**Adcy3 Adenylate cyclase type 3 in Rattus norvegicus**

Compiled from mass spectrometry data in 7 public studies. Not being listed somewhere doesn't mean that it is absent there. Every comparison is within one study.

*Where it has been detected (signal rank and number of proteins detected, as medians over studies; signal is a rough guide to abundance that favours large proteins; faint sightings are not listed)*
lateral septum  rank 2100 of 3800 (1 study)
hippocampus  rank 4100 of 8500 (2 studies, 3000 to 5100)
spinal cord  rank 3500 of 5700 (2 studies, 3000 to 4000)
neurointermediate lobe of pituitary  rank 4400 of 6800 (1 study)

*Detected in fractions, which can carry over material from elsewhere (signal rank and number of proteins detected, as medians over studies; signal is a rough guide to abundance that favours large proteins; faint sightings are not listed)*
cortical neurons, cell surface  rank 85 of 830 (1 study)